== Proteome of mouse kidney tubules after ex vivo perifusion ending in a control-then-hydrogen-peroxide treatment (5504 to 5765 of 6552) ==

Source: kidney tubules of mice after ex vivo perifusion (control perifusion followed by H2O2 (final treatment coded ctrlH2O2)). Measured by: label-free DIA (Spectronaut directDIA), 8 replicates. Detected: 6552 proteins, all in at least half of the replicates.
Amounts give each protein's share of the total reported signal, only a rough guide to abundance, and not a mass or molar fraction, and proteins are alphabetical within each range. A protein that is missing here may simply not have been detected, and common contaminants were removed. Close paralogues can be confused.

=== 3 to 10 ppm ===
Abcc10 (ATP-binding cassette sub-family C member 10) [Q8R4P9]; Abhd17b (Alpha/beta hydrolase domain-containing protein 17B) [Q7M759]; Acp5 (Tartrate-resistant acid phosphatase type 5) [Q05117]; Ada (Adenosine deaminase) [P03958]; Adissp (Adipose-secreted signaling protein) [Q9D1K7]; Anapc7 (Anaphase-promoting complex subunit 7) [Q9WVM3]; Arhgap42 (Rho GTPase-activating protein 42) [B2RQE8]; Atad2b (ATPase family, AAA domain containing 2B) [E9Q166]; Atp13a3 (Polyamine-transporting ATPase 13A3) [Q5XF89]; Atxn1 (Ataxin-1) [P54254]; B4gat1 (Beta-1,4-glucuronyltransferase 1) [Q8BWP8]; Btbd2 (BTB domain containing 2) [E9PY28]; Ccdc50 (Coiled-coil domain-containing protein 50) [Q810U5]; Ccdc97 (Coiled-coil domain-containing protein 97) [Q9DBT3]; Ccpg1 (Cell cycle progression protein 1) [Q640L3]; Cdc37l1 (Hsp90 co-chaperone Cdc37-like 1) [Q9CZP7]; Cep68 (Centrosomal protein of 68 kDa) [Q8C0D9]; Clock (Circadian locomoter output cycles protein kaput) [O08785]; Ctif (CBP80/20-dependent translation initiation factor) [Q6PEE2].
Custos (Protein CUSTOS) [Q3UY34]; Cuta (Protein CutA) [Q9CQ89]; Cyrib (CYFIP-related Rac1 interactor B) [Q921M7]; Ddhd1 (Phospholipase DDHD1) [Q80YA3]; Dhx57 (Putative ATP-dependent RNA helicase DHX57) [Q6P5D3]; Dis3l (DIS3-like exonuclease 1) [Q8C0S1]; Dnaaf10 (Dynein axonemal assembly factor 10) [Q8BGF3]; Dstyk (Dual serine/threonine and tyrosine protein kinase) [Q6XUX1]; Dusp11 (RNA/RNP complex-1-interacting phosphatase) [Q6NXK5]; Dvl1 (Segment polarity protein dishevelled homolog DVL-1) [P51141]; Emcn (Endomucin) [Q9R0H2]; Erbb2 (Receptor tyrosine-protein kinase erbB-2) [P70424]; Fbxo21 (F-box only protein 21) [Q8VDH1]; Foxk1 (Forkhead box protein K1) [P42128]; Gatad2a (Transcriptional repressor p66 alpha) [Q8CHY6]; Gnpnat1 (Glucosamine 6-phosphate N-acetyltransferase) [Q9JK38]; Gpr89 (Golgi pH regulator) [Q8BS95]; Gtf3c2 (General transcription factor 3C polypeptide 2) [Q8BL74]; Gucy1a1 (Guanylate cyclase soluble subunit alpha-1) [Q9ERL9].
Gys2 (Glycogen [starch] synthase, liver) [Q8VCB3]; Hltf (Helicase-like transcription factor) [Q6PCN7]; Ifih1 (Interferon-induced helicase C domain-containing protein 1) [Q8R5F7]; Imp3 (U3 small nucleolar ribonucleoprotein protein IMP3) [Q921Y2]; Jagn1 (Protein jagunal homolog 1) [Q5XKN4]; Jmjd6 (Bifunctional arginine demethylase and lysyl-hydroxylase JMJD6) [Q9ERI5]; Lig3 (DNA ligase 3) [P97386]; Lyar (Cell growth-regulating nucleolar protein) [Q08288]; Lyz1 (Lysozyme C-1) [P17897]; Mast4 (Microtubule-associated serine/threonine-protein kinase 4) [Q811L6]; Mcl1 (Induced myeloid leukemia cell differentiation protein Mcl-1 homolog) [P97287]; Mocs2 (Molybdopterin synthase catalytic subunit) [Q9Z223]; Mterf3 (Transcription termination factor 3, mitochondrial) [Q8R3J4]; Nans (N-acetylneuraminate-9-phosphate synthase) [Q99J77]; Nbas (Neuroblastoma amplified sequence) [E9Q411]; Ncoa2 (Nuclear receptor coactivator 2) [Q61026]; Nek9 (Serine/threonine-protein kinase Nek9) [Q8K1R7]; Nsrp1 (Nuclear speckle splicing regulatory protein 1) [Q5NCR9]; Nt5m (5'(3')-deoxyribonucleotidase, mitochondrial) [Q8VCE6].
Nus1 (Dehydrodolichyl diphosphate synthase complex subunit Nus1) [Q99LJ8]; Parg (Poly(ADP-ribose) glycohydrolase) [O88622]; Pes1 (Pescadillo homolog) [Q9EQ61]; Phc3 (Polyhomeotic-like protein 3) [Q8CHP6]; Pi4kb (Phosphatidylinositol 4-kinase beta) [Q8BKC8]; Pkhd1 (Fibrocystin) [E9PZ36]; Plscr4 (Phospholipid scramblase 4) [P58196]; Pomgnt2 (Protein O-linked-mannose beta-1,4-N-acetylglucosaminyltransferase 2) [Q8BW41]; Prkcz (Protein kinase C zeta type) [Q02956]; Rab2b (Ras-related protein Rab-2B) [P59279]; Rabgef1 (Rab5 GDP/GTP exchange factor) [Q9JM13]; Rnf149 (E3 ubiquitin-protein ligase RNF149) [Q3U2C5]; Rock2 (Rho-associated protein kinase 2) [P70336]; Rpp25l (Ribonuclease P protein subunit p25-like protein) [Q99JH1]; Sar1a (Small COPII coat GTPase SAR1A) [P36536]; Shoc2 (Leucine-rich repeat protein SHOC-2) [O88520]; Slco2a1 (Solute carrier organic anion transporter family member 2A1) [Q9EPT5]; Stk11ip (Serine/threonine-protein kinase 11-interacting protein) [Q3TAA7]; Sun2 (SUN domain-containing protein 2) [Q8BJS4].
Taf9b (Transcription initiation factor TFIID subunit 9B) [Q6NZA9]; Tarbp2 (RISC-loading complex subunit TARBP2) [P97473]; Tbl3 (Transducin beta-like protein 3) [Q8C4J7]; Tmf1 (TATA element modulatory factor) [B9EKI3]; Trrap (Transformation/transcription domain-associated protein) [Q80YV3]; Ubr5 (E3 ubiquitin-protein ligase UBR5) [Q80TP3]; Usp6nl (USP6 N-terminal-like protein) [Q80XC3]; Wdr4 (tRNA (guanine-N(7)-)-methyltransferase non-catalytic subunit WDR4) [Q9EP82]; Wdr59 (GATOR2 complex protein WDR59) [Q8C0M0]; Wipi1 (WD repeat domain phosphoinositide-interacting protein 1) [Q8R3E3]; Yap1 (Transcriptional coactivator YAP1) [P46938]; Yju2 (Splicing factor YJU2) [Q9D6J3]; Ythdf2 (YTH domain-containing family protein 2) [Q91YT7]; Zbtb7a (Zinc finger and BTB domain-containing protein 7A) [O88939]; Zc3hav1 (Zinc finger CCCH-type antiviral protein 1) [Q3UPF5]; Znf609 (Zinc finger protein 609) [Q8BZ47].

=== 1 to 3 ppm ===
Abcb1b (ATP-dependent translocase ABCB1) [P06795]; Abhd14a (Protein ABHD14A) [Q922Q6]; Abhd5 (1-acylglycerol-3-phosphate O-acyltransferase ABHD5) [Q9DBL9]; Accs (1-aminocyclopropane-1-carboxylate synthase-like protein 1) [A2AIG8]; Ankmy2 (Ankyrin repeat and MYND domain-containing protein 2) [Q3TPE9]; Ankrd50 (Ankyrin repeat domain 50) [A6H6J9]; Anp32e (Acidic leucine-rich nuclear phosphoprotein 32 family member E) [P97822]; Arhgap6 (Rho GTPase-activating protein 6) [O54834]; Ascc1 (Activating signal cointegrator 1 complex subunit 1) [Q9D8Z1]; Atg2b (Autophagy-related protein 2 homolog B) [Q80XK6]; Axdnd1 (Axonemal dynein light chain domain-containing protein 1) [Q3UZ57]; Bag4 (BAG family molecular chaperone regulator 4) [Q8CI61]; Bicc1 (Protein bicaudal C homolog 1) [Q99MQ1]; Bicd1 (Protein bicaudal D homolog 1) [Q8BR07]; Bmpr2 (Bone morphogenetic protein receptor type-2) [O35607]; Bod1l (Biorientation of chromosomes in cell division protein 1-like 1) [E9Q6J5]; Brix1 (Ribosome biogenesis protein BRX1 homolog) [Q9DCA5]; Btbd9 (BTB/POZ domain-containing protein 9) [Q8C726]; Ccdc134 (Coiled-coil domain-containing protein 134) [Q8C7V8]; Ccdc85c (Coiled-coil domain-containing protein 85C) [E9Q6B2]; Cdc42ep1 (Cdc42 effector protein 1) [Q91W92]; Cdk13 (Cyclin-dependent kinase 13) [Q69ZA1]; Cds1 (Phosphatidate cytidylyltransferase 1) [P98191]; Cln8 (Protein CLN8) [Q9QUK3].
Coil (Coilin) [Q5SU73]; Col14a1 (Collagen alpha-1(XIV) chain) [Q80X19]; Cradd (Death domain-containing protein CRADD) [O88843]; Csnk1g1 (Casein kinase I isoform gamma-1) [Q8BTH8]; Csnk1g3 (Casein kinase I isoform gamma-3) [Q8C4X2]; Ctcf (Transcriptional repressor CTCF) [Q61164]; Cyld (Ubiquitin carboxyl-terminal hydrolase CYLD) [Q80TQ2]; Dera (Deoxyribose-phosphate aldolase) [Q91YP3]; Dicer1 (Endoribonuclease Dicer) [Q8R418]; Dmxl2 (DmX-like protein 2) [Q8BPN8]; Dnajc16 (DnaJ homolog subfamily C member 16) [Q80TN4]; Dnajc21 (DnaJ homolog subfamily C member 21) [E9Q8D0]; Dnttip2 (Deoxynucleotidyltransferase terminal-interacting protein 2) [Q8R2M2]; Dpf2 (Zinc finger protein ubi-d4) [Q61103]; Dph1 (2-(3-amino-3-carboxypropyl)histidine synthase subunit 1) [Q5NCQ5]; Dpysl3 (Dihydropyrimidinase-related protein 3) [Q62188]; Eeig1 (Early estrogen-induced gene 1 protein) [Q78T81]; Ell (RNA polymerase II elongation factor ELL) [O08856]; Enpp4 (Bis(5'-adenosyl)-triphosphatase enpp4) [Q8BTJ4]; Ezh1 (Histone-lysine N-methyltransferase EZH1) [P70351]; Fastkd1 (FAST kinase domain-containing protein 1, mitochondrial) [Q6DI86]; Filip1l (Filamin A-interacting protein 1-like) [Q6P6L0]; Fndc3b (Fibronectin type III domain-containing protein 3B) [Q6NWW9]; Focad (Focadhesin) [A2AKG8].
Fryl (FRY like transcription coactivator) [F8VQ05]; Gbp6 (Guanylate-binding protein 6) [A0A0G2JDV3]; Gcc1 (GRIP and coiled-coil domain-containing protein 1) [Q9D4H2]; Gramd2b (GRAM domain-containing protein 2B) [Q6PEM6]; Grb14 (Growth factor receptor-bound protein 14) [Q9JLM9]; Gtf3c1 (General transcription factor 3C polypeptide 1) [Q8K284]; Herc2 (E3 ubiquitin-protein ligase HERC2) [Q4U2R1]; Hmgn2 (Non-histone chromosomal protein HMG-17) [P09602]; Hnf1a (Hepatocyte nuclear factor 1-alpha) [P22361]; Ifi204 (Interferon-activable protein 204) [P0DOV2]; Ifi47 (GTP-binding protein) [Q61635]; Igfbp4 (Insulin-like growth factor-binding protein 4) [P47879]; Ighv1-31 (Immunoglobulin heavy variable 1-31) [A0A075B5V1]; Inpp5j (Phosphatidylinositol 4,5-bisphosphate 5-phosphatase A) [P59644]; Insl3 (Insulin-like 3) [O09107]; Ints12 (Integrator complex subunit 12) [Q9D168]; Ipo8 (Importin-8) [Q7TMY7]; Irf2bpl (Probable E3 ubiquitin-protein ligase IRF2BPL) [Q8K3X4]; Itih1 (Inter-alpha-trypsin inhibitor heavy chain H1) [Q61702]; Jmy (Junction-mediating and -regulatory protein) [Q9QXM1]; Kdm3b (Lysine-specific demethylase 3B) [Q6ZPY7]; Lama2 (Laminin subunit alpha-2) [Q60675]; Lpin1 (Phosphatidate phosphatase LPIN1) [Q91ZP3]; Lrch4 (Leucine-rich repeat and calponin homology domain-containing protein 4) [Q921G6].
Lrrc8b (Volume-regulated anion channel subunit LRRC8B) [Q5DU41]; Lyrm9 (LYR motif-containing protein 9) [Q3UN90]; Malt1 (Mucosa-associated lymphoid tissue lymphoma translocation protein 1 homolog) [Q2TBA3]; Map2k7 (Dual specificity mitogen-activated protein kinase kinase 7) [Q8CE90]; Mb21d2 (Nucleotidyltransferase MB21D2) [Q8C525]; Med24 (Mediator of RNA polymerase II transcription subunit 24) [Q99K74]; Med30 (Mediator of RNA polymerase II transcription subunit 30) [Q9CQI9]; Mgat5 (Alpha-1,6-mannosylglycoprotein 6-beta-N-acetylglucosaminyltransferase A) [Q8R4G6]; Mogat2 (2-acylglycerol O-acyltransferase 2) [Q80W94]; Mvb12b (Multivesicular body subunit 12B) [Q6KAU4]; N4bp3 (NEDD4-binding protein 3) [Q8C7U1]; Naa12 (N-terminal amino-acid N(alpha)-acetyltransferase NatA) [Q9CQX6]; Napepld (N-acyl-phosphatidylethanolamine-hydrolyzing phospholipase D) [Q8BH82]; Nfrkb (Nuclear factor related to kappa-B-binding protein) [Q6PIJ4]; Nhp2 (H/ACA ribonucleoprotein complex subunit 2) [Q9CRB2]; Nol6 (Nucleolar protein 6) [Q8R5K4]; Nop9 (Nucleolar protein 9) [Q8BMC4]; Nphp3 (Nephrocystin-3) [Q7TNH6]; Nr2f6 (Nuclear receptor subfamily 2 group F member 6) [P43136]; Nsd3 (Histone-lysine N-methyltransferase NSD3) [Q6P2L6]; Ntn1 (Netrin-1) [O09118]; Ogfod1 (Prolyl 3-hydroxylase OGFOD1) [Q3U0K8]; Pald1 (Paladin) [P70261]; Pdzd2 (PDZ domain containing 2) [E9Q1M1].
Peak1 (Inactive tyrosine-protein kinase PEAK1) [Q69Z38]; Pgcka1 (PDCD10 and GCKIII kinases-associated protein 1) [Q99K99]; Pi4k2b (Phosphatidylinositol 4-kinase type 2-beta) [Q8CBQ5]; Piezo1 (Piezo-type mechanosensitive ion channel component 1) [E2JF22]; Pithd1 (PITH domain-containing protein 1) [Q8BWR2]; Plbd1 (Phospholipase B-like 1) [Q8VCI0]; Plxnb1 (Plexin-B1) [Q8CJH3]; Pold2 (DNA polymerase delta subunit 2) [O35654]; Polr3e (DNA-directed RNA polymerase III subunit RPC5) [Q9CZT4]; Ppp1r16b (Protein phosphatase 1 regulatory inhibitor subunit 16B) [Q8VHQ3]; Prr15l (Proline-rich protein 15-like protein) [Q8JZM2]; Ptgfrn (Prostaglandin F2 receptor negative regulator) [Q9WV91]; Rabep1 (Rab GTPase-binding effector protein 1) [O35551]; Ranbp9 (Ran-binding protein 9) [P69566]; Rasal2 (RAS protein activator like 2) [E9PW37]; Rbl2 (Retinoblastoma-like protein 2) [Q64700]; Rbm7 (RNA-binding protein 7) [Q9CQT2]; Repin1 (DNA-binding protein REPIN1) [Q5U4E2]; Retreg1 (Reticulophagy regulator 1) [Q8VE91]; Rftn1 (Raftlin) [Q6A0D4]; Rhpn2 (Rhophilin-2) [Q8BWR8]; Rilpl1 (RILP-like protein 1) [Q9JJC6]; Ring1 (E3 ubiquitin-protein ligase RING1) [O35730]; Rnaset2a/Rnaset2b (Ribonuclease T2-A) [C0HKG5].
Rnf135 (E3 ubiquitin-protein ligase RNF135) [Q9CWS1]; Rnf169 (E3 ubiquitin-protein ligase RNF169) [E9Q7F2]; Rpa3 (Replication protein A 14 kDa subunit) [Q9CQ71]; Rrp12 (RRP12-like protein) [Q6P5B0]; Rrp1b (Ribosomal RNA processing protein 1 homolog B) [Q91YK2]; Sash1 (SAM and SH3 domain-containing protein 1) [P59808]; Scyl3 (Protein-associating with the carboxyl-terminal domain of ezrin) [Q9DBQ7]; Shank2 (SH3 and multiple ankyrin repeat domains protein 2) [Q80Z38]; Slc5a6 (Sodium-dependent multivitamin transporter) [Q5U4D8]; Smarcd2 (SWI/SNF-related matrix-associated actin-dependent regulator of chromatin subfamily D member 2) [Q99JR8]; Smg6 (Telomerase-binding protein EST1A) [P61406]; Snrk (SNF-related serine/threonine-protein kinase) [Q8VDU5]; Sowahb (Ankyrin repeat domain-containing protein SOWAHB) [Q8BZW2]; Spen (Msx2-interacting protein) [Q62504]; Sptb (Spectrin beta chain, erythrocytic) [P15508]; Stim1 (Stromal interaction molecule 1) [P70302]; Stk26 (Serine/threonine-protein kinase 26) [Q99JT2]; Stx2 (Syntaxin-2) [Q00262]; Sufu (Suppressor of fused homolog) [Q9Z0P7]; Sult1a1 (Sulfotransferase 1A1) [P52840]; Supt5h (Transcription elongation factor SPT5) [O55201]; Tab1 (TGF-beta-activated kinase 1 and MAP3K7-binding protein 1) [Q8CF89]; Tars3 (Threonine--tRNA ligase 2, cytoplasmic) [Q8BLY2]; Tbc1d8b (TBC1 domain family member 8B) [A3KGB4].
Tbcc (Tubulin-specific chaperone C) [Q8VCN9]; Terf2 (Telomeric repeat-binding factor 2) [O35144]; Tmem139 (Transmembrane protein 139) [E9PX92]; Trio (Triple functional domain protein) [Q0KL02]; Trp53rka (non-specific serine/threonine protein kinase) [Q5U452]; Trpm7 (Transient receptor potential cation channel subfamily M member 7) [Q923J1]; Tsen54 (tRNA-splicing endonuclease subunit Sen54) [Q8C2A2]; Uck2 (Uridine-cytidine kinase 2) [Q99PM9]; Urgcp (Up-regulator of cell proliferation) [Q5NCI0]; Usf2 (Upstream stimulatory factor 2) [Q64705]; Usp48 (Ubiquitin carboxyl-terminal hydrolase 48) [Q3V0C5]; Vav2 (Guanine nucleotide exchange factor VAV2) [Q60992]; Vezf1 (Vascular endothelial zinc finger 1) [Q5SXC4]; Vps8 (Vacuolar protein sorting-associated protein 8 homolog) [Q0P5W1]; Wapl (Wings apart-like protein homolog) [Q65Z40]; Wdr7 (WD repeat-containing protein 7) [Q920I9]; Ybx3 (Y-box-binding protein 3) [Q9JKB3]; Zc3h4 (Zinc finger CCCH domain-containing protein 4) [Q6ZPZ3]; Zc3h7b (Zinc finger CCCH type containing 7B) [F8VPP8]; Zcchc8 (Zinc finger CCHC domain-containing protein 8) [Q9CYA6]; Zfp512b (Zinc finger protein 512B) [Q6PHP4]; Zfyve19 (Abscission/NoCut checkpoint regulator) [Q9DAZ9]; Zfyve21 (Zinc finger FYVE domain-containing protein 21) [Q8VCM3]; Zgpat (Zinc finger CCCH-type with G patch domain-containing protein) [Q8VDM1].
Zmynd8 (Zinc finger, MYND-type containing 8) [A2A484]; Zyg11b (Protein zyg-11 homolog B) [Q3UFS0].